## Sus scrofa CLCC1 Chloride channel CLIC-like protein 1

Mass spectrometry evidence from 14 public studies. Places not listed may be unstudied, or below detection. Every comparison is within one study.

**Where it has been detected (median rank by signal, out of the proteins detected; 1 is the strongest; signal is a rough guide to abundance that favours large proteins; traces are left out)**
anterior pituitary cells | #1200 of 6400 (1 study)
pituitary gland | #1600 of 6400 (1 study)
endometrium | #1800 of 5100 (1 study)
granulosa cells | #1600 of 3700 (2 studies, 1400 to 1800)
left ventricle | #1900 of 5000 (1 study)
liver | #2100 of 5600 (1 study)
left atrium | #2000 of 5200 (1 study)
lung | #1900 of 4600 (1 study)
right ventricle | #2100 of 5000 (1 study)
pancreas | #2400 of 6500 (2 studies, 2300 to 2600)
right atrium | #2300 of 5200 (1 study)
heart left ventricle | #2200 of 3500 (1 study)
lung | #3400 of 6100 (1 study)
pancreatic ductal organoids | #4100 of 8300 (1 study)
longissimus dorsi muscle | #3500 of 5100 (1 study)